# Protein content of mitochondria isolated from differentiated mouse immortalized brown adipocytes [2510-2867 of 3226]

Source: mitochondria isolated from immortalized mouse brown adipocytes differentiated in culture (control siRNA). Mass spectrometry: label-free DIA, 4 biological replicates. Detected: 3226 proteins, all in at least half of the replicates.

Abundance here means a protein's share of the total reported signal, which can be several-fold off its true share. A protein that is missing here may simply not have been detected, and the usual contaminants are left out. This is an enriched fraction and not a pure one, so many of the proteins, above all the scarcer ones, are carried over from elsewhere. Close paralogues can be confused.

2510. Cnnm3 (Metal transporter CNNM3)  24 ppm
2511. Maob (Amine oxidase [flavin-containing] B)  24 ppm
2512. Dhrs3 (Short-chain dehydrogenase/reductase 3)  24 ppm
2513. Tpd52l2 (Tumor protein D54)  24 ppm
2514. Vac14 (Protein VAC14 homolog)  24 ppm
2515. Acin1 (Apoptotic chromatin condensation inducer in the nucleus)  24 ppm
2516. Ctbs (Di-N-acetylchitobiase)  24 ppm
2517. Iigp1 (Interferon-inducible GTPase 1)  24 ppm
2518. Dctn4 (Dynactin subunit 4)  24 ppm
2519. Pqbp1 (Polyglutamine-binding protein 1)  24 ppm
2520. Ralgapb (Ral GTPase-activating protein subunit beta)  23 ppm
2521. Sun1 (SUN domain-containing protein 1)  23 ppm
2522. Eif1 (Eukaryotic translation initiation factor 1)  23 ppm
2523. Plin3 (Perilipin-3)  23 ppm
2524. Vps26a (Vacuolar protein sorting-associated protein 26A)  23 ppm
2525. Bcap29 (B-cell receptor-associated protein 29)  23 ppm
2526. Clcn7 (H(+)/Cl(-) exchange transporter 7)  23 ppm
2527. Prps1 (Ribose-phosphate pyrophosphokinase 1)  23 ppm
2528. Actr10 (Actin-related protein 10)  23 ppm
2529. Ube2l3 (Ubiquitin-conjugating enzyme E2 L3)  23 ppm
2530. Q0VG49 (Uncharacterized protein C15orf61 homolog)  23 ppm
2531. Fbln2 (Fibulin-2)  23 ppm
2532. Qars1 (Glutamine--tRNA ligase)  23 ppm
2533. Slc33a1 (Acetyl-coenzyme A transporter 1)  23 ppm
2534. Nit1 (Deaminated glutathione amidase)  23 ppm
2535. D17h6s53e (Uncharacterized protein C6orf47 homolog)  23 ppm
2536. Ece1 (Endothelin-converting enzyme 1)  23 ppm
2537. Nup205 (Nucleoporin 205)  23 ppm
2538. Psmd11 (26S proteasome non-ATPase regulatory subunit 11)  23 ppm
2539. Cog4 (Conserved oligomeric Golgi complex subunit 4)  23 ppm
2540. Slc25a34 (Solute carrier family 25 member 34)  23 ppm
2541. Specc1 (Cytospin-B)  23 ppm
2542. Gtf2i (General transcription factor II-I)  23 ppm
2543. Mxra8 (Matrix remodeling-associated protein 8)  23 ppm
2544. Tcerg1 (Transcription elongation regulator 1)  23 ppm
2545. Tapt1 (Transmembrane anterior posterior transformation protein 1)  23 ppm
2546. Atp6v1d (V-type proton ATPase subunit D)  23 ppm
2547. Helz2 (3'-5' exoribonuclease HELZ2)  23 ppm
2548. Usp30 (Ubiquitin carboxyl-terminal hydrolase 30)  23 ppm
2549. Ndc1 (Nucleoporin NDC1)  23 ppm
2550. Rnft1 (E3 ubiquitin-protein ligase RNFT1)  23 ppm
2551. Phldb1 (Pleckstrin homology-like domain family B member 1)  23 ppm
2552. Mterf3 (Transcription termination factor 3, mitochondrial)  23 ppm
2553. Capn2 (Calpain-2 catalytic subunit)  23 ppm
2554. Clip2 (CAP-Gly domain-containing linker protein 2)  23 ppm
2555. Sipa1l1 (Signal-induced proliferation-associated 1-like protein 1)  23 ppm
2556. Nudt5 (ADP-sugar pyrophosphatase)  23 ppm
2557. Pafah1b1 (Platelet-activating factor acetylhydrolase IB subunit beta)  23 ppm
2558. Gcsh (Glycine cleavage system H protein, mitochondrial)  23 ppm
2559. Prep (Prolyl endopeptidase)  23 ppm
2560. Wasf2 (Actin-binding protein WASF2)  22 ppm
2561. Glyr1 (Cytokine-like nuclear factor N-PAC)  22 ppm
2562. Cdk9 (Cyclin-dependent kinase 9)  22 ppm
2563. Vti1b (Vesicle transport through interaction with t-SNAREs homolog 1B)  22 ppm
2564. Atp6v0a2 (V-type proton ATPase 116 kDa subunit a 2)  22 ppm
2565. Arfgef2 (Brefeldin A-inhibited guanine nucleotide-exchange protein 2)  22 ppm
2566. Snap29 (Synaptosomal-associated protein 29)  22 ppm
2567. Sqle (Squalene monooxygenase)  22 ppm
2568. Stx18 (Syntaxin-18)  22 ppm
2569. Mprip (Myosin phosphatase Rho-interacting protein)  22 ppm
2570. Cpsf7 (Cleavage and polyadenylation specificity factor subunit 7)  22 ppm
2571. Rfc1 (Replication factor C subunit 1)  22 ppm
2572. Prkar2a (cAMP-dependent protein kinase type II-alpha regulatory subunit)  22 ppm
2573. Necap1 (Adaptin ear-binding coat-associated protein 1)  22 ppm
2574. Nmnat1 (Nicotinamide/nicotinic acid mononucleotide adenylyltransferase 1)  22 ppm
2575. Ezr (Ezrin)  22 ppm
2576. Psmb3 (Proteasome subunit beta type-3)  22 ppm
2577. Gtpbp10 (GTP-binding protein 10)  22 ppm
2578. Cdk1 (Cyclin-dependent kinase 1)  22 ppm
2579. Clint1 (Clathrin interactor 1)  22 ppm
2580. Lsm12 (Protein LSM12)  22 ppm
2581. Supt16h (FACT complex subunit SPT16)  22 ppm
2582. Cdc42bpb (Serine/threonine-protein kinase MRCK beta)  22 ppm
2583. Vps25 (Vacuolar protein-sorting-associated protein 25)  22 ppm
2584. Hsd17b11 (Estradiol 17-beta-dehydrogenase 11)  22 ppm
2585. Snrpf (Small nuclear ribonucleoprotein F)  22 ppm
2586. Lmnb2 (Lamin-B2)  22 ppm
2587. Psma5 (Proteasome subunit alpha type-5)  22 ppm
2588. Stxbp1 (Syntaxin-binding protein 1)  22 ppm
2589. Ubap2 (Ubiquitin-associated protein 2)  22 ppm
2590. Paics (Bifunctional phosphoribosylaminoimidazole carboxylase/phosphoribosylaminoimidazole succinocarboxamide synthetase)  22 ppm
2591. Blvra (Biliverdin reductase A)  22 ppm
2592. Rangap1 (Ran GTPase-activating protein 1)  22 ppm
2593. Golph3 (Golgi phosphoprotein 3)  22 ppm
2594. Ndrg2 (Protein NDRG2)  21 ppm
2595. Chmp1b2 (Charged multivesicular body protein 1B2)  21 ppm
2596. Trip12 (E3 ubiquitin-protein ligase TRIP12)  21 ppm
2597. Wdfy1 (WD repeat and FYVE domain-containing protein 1)  21 ppm
2598. Pum2 (Pumilio homolog 2)  21 ppm
2599. Siae (Sialate O-acetylesterase)  21 ppm
2600. Pitpnm1 (Membrane-associated phosphatidylinositol transfer protein 1)  21 ppm
2601. Jagn1 (Protein jagunal homolog 1)  21 ppm
2602. Osbp (Oxysterol-binding protein 1)  21 ppm
2603. Ly75 (Lymphocyte antigen 75)  21 ppm
2604. Mov10 (Putative helicase MOV-10)  21 ppm
2605. Cnnm4 (Metal transporter CNNM4)  21 ppm
2606. Adh5 (Alcohol dehydrogenase class-3)  21 ppm
2607. Carhsp1 (Calcium-regulated heat stable protein 1)  21 ppm
2608. Uqcc3 (Ubiquinol-cytochrome-c reductase complex assembly factor 3)  21 ppm
2609. Mcts1 (Malignant T-cell-amplified sequence 1)  21 ppm
2610. Arl6ip6 (ADP-ribosylation factor-like protein 6-interacting protein 6)  21 ppm
2611. Fkbp1a (Peptidyl-prolyl cis-trans isomerase FKBP1A)  21 ppm
2612. Mgme1 (Mitochondrial genome maintenance exonuclease 1)  21 ppm
2613. Ccdc93 (Coiled-coil domain-containing protein 93)  21 ppm
2614. Sfxn4 (Sideroflexin-4)  21 ppm
2615. Tjp2 (Tight junction protein 2)  21 ppm
2616. Racgap1 (Rac GTPase-activating protein 1)  21 ppm
2617. Slc16a10 (Monocarboxylate transporter 10)  21 ppm
2618. Ehbp1l1 (EH domain-binding protein 1-like protein 1)  21 ppm
2619. Eif5 (Eukaryotic translation initiation factor 5)  21 ppm
2620. Pls3 (Plastin-3)  21 ppm
2621. Stx6 (Syntaxin-6)  21 ppm
2622. Agl (Glycogen debranching enzyme)  21 ppm
2623. Dhx29 (ATP-dependent RNA helicase DHX29)  21 ppm
2624. Myorg (Myogenesis-regulating glycosidase)  21 ppm
2625. Prkag1 (5'-AMP-activated protein kinase subunit gamma-1)  21 ppm
2626. Tmem120b (Transmembrane protein 120B)  21 ppm
2627. Kif1c (Kinesin-like protein KIF1C)  21 ppm
2628. Grpel2 (GrpE protein homolog 2, mitochondrial)  21 ppm
2629. Hip1r (Huntingtin-interacting protein 1-related protein)  21 ppm
2630. Fkbp5 (Peptidyl-prolyl cis-trans isomerase FKBP5)  21 ppm
2631. Psmb2 (Proteasome subunit beta type-2)  21 ppm
2632. Mtmr2 (Phosphatidylinositol-3,5-bisphosphate 3-phosphatase MTMR2)  21 ppm
2633. Nxf1 (Nuclear RNA export factor 1)  21 ppm
2634. Rbpms (RNA-binding protein with multiple splicing)  21 ppm
2635. Wfs1 (Wolframin)  21 ppm
2636. Larp7 (La-related protein 7)  21 ppm
2637. Prorp (Mitochondrial ribonuclease P catalytic subunit)  20 ppm
2638. Palld (Palladin)  20 ppm
2639. Rpia (Ribose-5-phosphate isomerase)  20 ppm
2640. Qpctl (Glutaminyl-peptide cyclotransferase-like protein)  20 ppm
2641. Ppp1cc (Serine/threonine-protein phosphatase PP1-gamma catalytic subunit)  20 ppm
2642. Hook3 (Protein Hook homolog 3)  20 ppm
2643. Ror2 (Tyrosine-protein kinase transmembrane receptor ROR2)  20 ppm
2644. Sema4b (Semaphorin-4B)  20 ppm
2645. Ltn1 (E3 ubiquitin-protein ligase listerin)  20 ppm
2646. Lsm6 (U6 snRNA-associated Sm-like protein LSm6)  20 ppm
2647. Chmp6 (Charged multivesicular body protein 6)  20 ppm
2648. Nop2 (28S rRNA (cytosine-C(5))-methyltransferase)  20 ppm
2649. Dnajc25 (DnaJ homolog subfamily C member 25)  20 ppm
2650. Egln1 (Egl nine homolog 1)  20 ppm
2651. Slc12a9 (Solute carrier family 12 member 9)  20 ppm
2652. Adam17 (Disintegrin and metalloproteinase domain-containing protein 17)  20 ppm
2653. Tyw1 (S-adenosyl-L-methionine-dependent tRNA 4-demethylwyosine synthase TYW1)  20 ppm
2654. Rpl3l (Large ribosomal subunit protein uL3-like)  20 ppm
2655. Msh2 (DNA mismatch repair protein Msh2)  20 ppm
2656. Sft2d3 (Vesicle transport protein SFT2C)  20 ppm
2657. Ap3s1 (AP-3 complex subunit sigma-1)  20 ppm
2658. Stard9 (StAR-related lipid transfer protein 9)  20 ppm
2659. Rab8b (Ras-related protein Rab-8B)  20 ppm
2660. Acat2 (Acetyl-CoA acetyltransferase, cytosolic)  20 ppm
2661. Rcn2 (Reticulocalbin-2)  20 ppm
2662. Dnajc15 (DnaJ homolog subfamily C member 15)  20 ppm
2663. Ugdh (UDP-glucose 6-dehydrogenase)  20 ppm
2664. Ago2 (Protein argonaute-2)  20 ppm
2665. Ogfr (Opioid growth factor receptor)  20 ppm, detected in 3 of 4
2666. Irs2 (Insulin receptor substrate 2)  20 ppm
2667. Capn1 (Calpain-1 catalytic subunit)  20 ppm
2668. Polr2e (DNA-directed RNA polymerases I, II, and III subunit RPABC1)  20 ppm
2669. Amer2 (APC membrane recruitment protein 2)  20 ppm
2670. Stag1 (Cohesin subunit SA-1)  20 ppm
2671. Sh3bp1 (SH3 domain-binding protein 1)  20 ppm
2672. Bzw2 (eIF5-mimic protein 1)  20 ppm
2673. Ncapd2 (Condensin complex subunit 1)  20 ppm
2674. Psma3 (Proteasome subunit alpha type-3)  20 ppm
2675. Erc1 (ELKS/Rab6-interacting/CAST family member 1)  20 ppm
2676. Cdc42ep1 (Cdc42 effector protein 1)  20 ppm
2677. Nfia (Nuclear factor 1 A-type)  20 ppm
2678. Psmd7 (26S proteasome non-ATPase regulatory subunit 7)  20 ppm
2679. Srm (Spermidine synthase)  20 ppm
2680. Ik (Protein Red)  20 ppm
2681. Dstn (Destrin)  19 ppm
2682. Dnmt1 (DNA (cytosine-5)-methyltransferase 1)  19 ppm
2683. Hnrnpdl (Heterogeneous nuclear ribonucleoprotein D-like)  19 ppm
2684. Uchl5 (Ubiquitin carboxyl-terminal hydrolase isozyme L5)  19 ppm
2685. Cul5 (Cullin-5)  19 ppm
2686. Triobp (TRIO and F-actin-binding protein)  19 ppm
2687. C2cd2l (Phospholipid transfer protein C2CD2L)  19 ppm
2688. Wwox (WW domain-containing oxidoreductase)  19 ppm
2689. Luc7l3 (Luc7-like protein 3)  19 ppm
2690. Prpf3 (U4/U6 small nuclear ribonucleoprotein Prp3)  19 ppm
2691. Itm2b (Integral membrane protein 2B)  19 ppm
2692. Ccdc167 (Coiled-coil domain-containing protein 167)  19 ppm
2693. Parp3 (Protein mono-ADP-ribosyltransferase PARP3)  19 ppm
2694. Timm8b (Mitochondrial import inner membrane translocase subunit Tim8 B)  19 ppm
2695. Gabarapl2 (Gamma-aminobutyric acid receptor-associated protein-like 2)  19 ppm
2696. Tmt1a (Methyltransferase like 7A1)  19 ppm
2697. Ppp2r1b (Serine/threonine-protein phosphatase 2A 65 kDa regulatory subunit A beta isoform)  19 ppm
2698. Abhd18 (Protein ABHD18)  19 ppm
2699. Adar (Double-stranded RNA-specific adenosine deaminase)  19 ppm, detected in 2 of 4
2700. Trub2 (Pseudouridylate synthase TRUB2, mitochondrial)  19 ppm
2701. Ddx19a (ATP-dependent RNA helicase DDX19A)  19 ppm
2702. Oxsr1 (Serine/threonine-protein kinase OSR1)  19 ppm
2703. Cast (Calpastatin)  19 ppm
2704. Arfgap3 (ADP-ribosylation factor GTPase-activating protein 3)  19 ppm
2705. Srsf11 (Serine and arginine-rich splicing factor 11)  19 ppm
2706. Hnrnph3 (Heterogeneous nuclear ribonucleoprotein H3)  19 ppm
2707. Mrto4 (mRNA turnover protein 4 homolog)  19 ppm
2708. Entpd6 (Ectonucleoside triphosphate diphosphohydrolase 6)  19 ppm
2709. P2rx4 (P2X purinoceptor 4)  18 ppm
2710. Impa1 (Inositol monophosphatase 1)  18 ppm
2711. Txlng (Gamma-taxilin)  18 ppm
2712. Rab31 (Ras-related protein Rab-31)  18 ppm
2713. Acyp1 (Acylphosphatase-1)  18 ppm
2714. Uaca (Uveal autoantigen with coiled-coil domains and ankyrin repeats)  18 ppm
2715. Ankrd17 (Ankyrin repeat domain-containing protein 17)  18 ppm
2716. Dnajc5 (DnaJ homolog subfamily C member 5)  18 ppm
2717. Extl3 (Exostosin-like 3)  18 ppm
2718. Rbm15 (RNA-binding protein 15)  18 ppm
2719. Mtfr1 (Mitochondrial fission regulator 1)  18 ppm
2720. Cog2 (Conserved oligomeric Golgi complex subunit 2)  18 ppm
2721. Vps26b (Vacuolar protein sorting-associated protein 26B)  18 ppm
2722. Xab2 (Pre-mRNA-splicing factor SYF1)  18 ppm
2723. Tusc3 (Dolichyl-diphosphooligosaccharide--protein glycosyltransferase subunit TUSC3)  18 ppm
2724. Dpy19l1 (Protein C-mannosyl-transferase DPY19L1)  18 ppm
2725. Mcrip2 (MAPK regulated corepressor interacting protein 2)  18 ppm
2726. Exoc8 (Exocyst complex component 8)  18 ppm
2727. Prkacb (cAMP-dependent protein kinase catalytic subunit beta)  18 ppm, detected in 3 of 4
2728. Fundc1 (FUN14 domain-containing protein 1)  18 ppm
2729. Sod3 (Extracellular superoxide dismutase [Cu-Zn])  18 ppm
2730. Mettl17 (Ribosome assembly protein METTL17, mitochondrial)  18 ppm
2731. Pip5k1a (Phosphatidylinositol 4-phosphate 5-kinase type-1 alpha)  18 ppm
2732. Anp32e (Acidic leucine-rich nuclear phosphoprotein 32 family member E)  18 ppm
2733. Tor1a (Torsin-1A)  18 ppm
2734. Stat5a (Signal transducer and activator of transcription 5A)  18 ppm
2735. Dnajc2 (DnaJ homolog subfamily C member 2)  18 ppm
2736. Mars1 (Methionine--tRNA ligase, cytoplasmic)  18 ppm
2737. Vps51 (Vacuolar protein sorting-associated protein 51 homolog)  18 ppm
2738. Gde1 (Glycerophosphodiester phosphodiesterase 1)  18 ppm
2739. Ghdc (GH3 domain-containing protein)  18 ppm
2740. Cbx3 (Chromobox protein homolog 3)  18 ppm
2741. Dcun1d3 (DCN1-like protein 3)  18 ppm
2742. Tex2 (Testis-expressed protein 2)  18 ppm, detected in 3 of 4
2743. Usp9x (Ubiquitin carboxyl-terminal hydrolase 9X)  18 ppm
2744. Nsfl1c (NSFL1 cofactor p47)  18 ppm
2745. Nagpa (N-acetylglucosamine-1-phosphodiester alpha-N-acetylglucosaminidase)  18 ppm
2746. Ccm2 (Cerebral cavernous malformations protein 2 homolog)  18 ppm
2747. Clptm1l (Lipid scramblase CLPTM1L)  18 ppm
2748. Rars1 (Arginine--tRNA ligase, cytoplasmic)  18 ppm
2749. Trappc12 (Trafficking protein particle complex subunit 12)  18 ppm
2750. Kif5b (Kinesin-1 heavy chain)  18 ppm
2751. Cnot3 (CCR4-NOT transcription complex subunit 3)  18 ppm
2752. Sirt3 (NAD-dependent protein deacetylase sirtuin-3)  18 ppm
2753. Smu1 (WD40 repeat-containing protein SMU1)  18 ppm
2754. Flii (Protein flightless-1 homolog)  18 ppm
2755. Mospd2 (Motile sperm domain-containing protein 2)  18 ppm
2756. Sypl1 (Synaptophysin-like protein 1)  18 ppm
2757. Pnn (Pinin)  17 ppm
2758. Rap2b (Ras-related protein Rap-2b)  17 ppm
2759. Tra2a (Transformer-2 protein homolog alpha)  17 ppm
2760. Scd2 (Stearoyl-CoA desaturase 2)  17 ppm
2761. Rae1 (mRNA export factor)  17 ppm
2762. Usp6nl (USP6 N-terminal-like protein)  17 ppm
2763. Wdr6 (tRNA (34-2'-O)-methyltransferase regulator WDR6)  17 ppm
2764. Adcy9 (Adenylate cyclase type 9)  17 ppm
2765. Arfgap1 (ADP-ribosylation factor GTPase-activating protein 1)  17 ppm, detected in 3 of 4
2766. Pcyox1l (Prenylcysteine oxidase 1-like)  17 ppm
2767. Sbf1 (Myotubularin-related protein 5)  17 ppm
2768. Ctr9 (RNA polymerase-associated protein CTR9 homolog)  17 ppm
2769. Ckap5 (Cytoskeleton-associated protein 5)  17 ppm
2770. Gyg1 (Glycogenin-1)  17 ppm
2771. Ykt6 (Synaptobrevin homolog YKT6)  17 ppm
2772. Raph1 (Ras association (RalGDS/AF-6) and pleckstrin homology domains 1)  17 ppm
2773. Ppfibp1 (Liprin-beta-1)  17 ppm
2774. Bet1l (BET1-like protein)  17 ppm
2775. Armh3 (Armadillo-like helical domain-containing protein 3)  17 ppm
2776. Q8BN57 (Protein C3orf33 homolog)  17 ppm
2777. Tsn (Translin)  17 ppm
2778. Setd3 (Actin-histidine N-methyltransferase)  17 ppm
2779. Man1b1 (Endoplasmic reticulum mannosyl-oligosaccharide 1,2-alpha-mannosidase)  17 ppm
2780. Acsm3 (Acyl-coenzyme A synthetase ACSM3, mitochondrial)  17 ppm
2781. Ebf1 (Transcription factor COE1)  17 ppm
2782. Fbxl20 (F-box/LRR-repeat protein 20)  17 ppm
2783. Rab3a (Ras-related protein Rab-3A)  17 ppm
2784. Csnk1g2 (Casein kinase I isoform gamma-2)  17 ppm
2785. Pals1 (Protein PALS1)  17 ppm
2786. Cnp (2',3'-cyclic-nucleotide 3'-phosphodiesterase)  17 ppm
2787. Reep3 (Receptor expression-enhancing protein 3)  17 ppm
2788. Mtap (S-methyl-5'-thioadenosine phosphorylase)  17 ppm
2789. Cdc37 (Hsp90 co-chaperone Cdc37)  17 ppm
2790. Smchd1 (Structural maintenance of chromosomes flexible hinge domain-containing protein 1)  17 ppm
2791. Rptor (Regulatory-associated protein of mTOR)  17 ppm
2792. Gtpbp4 (GTP-binding protein 4)  17 ppm
2793. Hmgn5 (High mobility group nucleosome-binding domain-containing protein 5)  17 ppm
2794. Lctl (Lactase-like protein)  17 ppm
2795. Slc25a23 (Mitochondrial adenyl nucleotide antiporter SLC25A23)  16 ppm
2796. Rbms2 (RNA-binding motif, single-stranded-interacting protein 2)  16 ppm
2797. Pex11a (Peroxisomal membrane protein 11A)  16 ppm
2798. Wbp2 (WW domain-binding protein 2)  16 ppm
2799. Prcp (Lysosomal Pro-X carboxypeptidase)  16 ppm
2800. Cnst (Consortin)  16 ppm
2801. Tgoln1 (Trans-Golgi network integral membrane protein 1)  16 ppm
2802. Cldnd1 (Claudin domain-containing protein 1)  16 ppm
2803. Tmem192 (Transmembrane protein 192)  16 ppm
2804. Dis3 (Exosome complex exonuclease RRP44)  16 ppm
2805. Exoc4 (Exocyst complex component 4)  16 ppm
2806. Rbpms2 (RNA-binding protein with multiple splicing 2)  16 ppm
2807. Tmem9 (Proton-transporting V-type ATPase complex assembly regulator TMEM9)  16 ppm
2808. Ncbp1 (Nuclear cap-binding protein subunit 1)  16 ppm
2809. Ebag9 (Receptor-binding cancer antigen expressed on SiSo cells)  16 ppm
2810. Arhgap10 (Rho GTPase-activating protein 10)  16 ppm
2811. Cln5 (Bis(monoacylglycero)phosphate synthase CLN5)  16 ppm
2812. Lrrc75a (Leucine-rich repeat-containing protein 75A)  16 ppm
2813. Bok (Bcl-2-related ovarian killer protein)  16 ppm
2814. Abca1 (Phospholipid-transporting ATPase ABCA1)  16 ppm
2815. Paqr4 (Progestin and adipoQ receptor family member 4)  16 ppm
2816. Trappc2l (Trafficking protein particle complex subunit 2-like protein)  16 ppm
2817. Usp10 (Ubiquitin carboxyl-terminal hydrolase 10)  16 ppm
2818. Commd5 (COMM domain-containing protein 5)  16 ppm
2819. Nudt13 (NAD(P)H pyrophosphatase NUDT13, mitochondrial)  16 ppm
2820. Prkaa1 (5'-AMP-activated protein kinase catalytic subunit alpha-1)  16 ppm
2821. Dbnl (Drebrin-like protein)  16 ppm
2822. Srsf4 (Serine/arginine-rich splicing factor 4)  16 ppm
2823. Eogt (EGF domain-specific O-linked N-acetylglucosamine transferase)  16 ppm
2824. Slc4a7 (Sodium bicarbonate cotransporter 3)  16 ppm
2825. Kirrel1 (Kin of IRRE-like protein 1)  16 ppm
2826. Ddo (D-aspartate oxidase)  16 ppm
2827. Rnmt (mRNA cap guanine-N(7) methyltransferase)  16 ppm
2828. Ptpn11 (Tyrosine-protein phosphatase non-receptor type 11)  16 ppm
2829. Crot (Peroxisomal carnitine O-octanoyltransferase)  16 ppm
2830. Ksr1 (Kinase suppressor of Ras 1)  16 ppm
2831. Sdc4 (Syndecan-4)  16 ppm
2832. Osbpl9 (Oxysterol-binding protein-related protein 9)  16 ppm
2833. Ampd3 (AMP deaminase 3)  16 ppm
2834. Tollip (Toll-interacting protein)  16 ppm
2835. Bfar (Bifunctional apoptosis regulator)  15 ppm
2836. Mtus1 (Microtubule-associated tumor suppressor 1 homolog)  15 ppm
2837. Sipa1 (Signal-induced proliferation-associated protein 1)  15 ppm
2838. Gcc2 (GRIP and coiled-coil domain-containing protein 2)  15 ppm
2839. Cd2ap (CD2-associated protein)  15 ppm
2840. Hras (GTPase HRas)  15 ppm
2841. Gpat4 (Glycerol-3-phosphate acyltransferase 4)  15 ppm
2842. Nufip2 (FMR1-interacting protein NUFIP2)  15 ppm
2843. Nme4 (Nucleoside diphosphate kinase, mitochondrial)  15 ppm
2844. Cwf19l1 (CWF19-like protein 1)  15 ppm
2845. Pdcd5 (Programmed cell death protein 5)  15 ppm
2846. Minpp1 (Multiple inositol polyphosphate phosphatase 1)  15 ppm
2847. Ccdc22 (Coiled-coil domain-containing protein 22)  15 ppm
2848. Kdsr (3-ketodihydrosphingosine reductase)  15 ppm
2849. Heph (Hephaestin)  15 ppm
2850. Pitpnb (Phosphatidylinositol transfer protein beta isoform)  15 ppm
2851. Rtp4 (Receptor-transporting protein 4)  15 ppm
2852. S100a13 (Protein S100-A13)  15 ppm, detected in 3 of 4
2853. TCAIM (T-cell activation inhibitor, mitochondrial)  15 ppm
2854. Hsd17b7 (3-keto-steroid reductase/17-beta-hydroxysteroid dehydrogenase 7)  15 ppm
2855. Poldip3 (Polymerase delta-interacting protein 3)  15 ppm
2856. Iars1 (Isoleucine--tRNA ligase, cytoplasmic)  15 ppm
2857. Ppp1r12c (Protein phosphatase 1 regulatory subunit 12C)  15 ppm
2858. Lrch3 (DISP complex protein LRCH3)  15 ppm
2859. Akt2 (RAC-beta serine/threonine-protein kinase)  15 ppm
2860. Smarca4 (SWI/SNF-related matrix-associated actin-dependent regulator of chromatin subfamily A member 4)  15 ppm
2861. Prpf38b (Pre-mRNA-splicing factor 38B)  15 ppm
2862. Rsl1d1 (Ribosomal L1 domain-containing protein 1)  15 ppm
2863. Snx5 (Sorting nexin-5)  15 ppm
2864. Basp1 (Brain acid soluble protein 1)  14 ppm
2865. Taok1 (Serine/threonine-protein kinase TAO1)  14 ppm
2866. Arl5a (ADP-ribosylation factor-like protein 5A)  14 ppm
2867. Shc1 (SHC-transforming protein 1)  14 ppm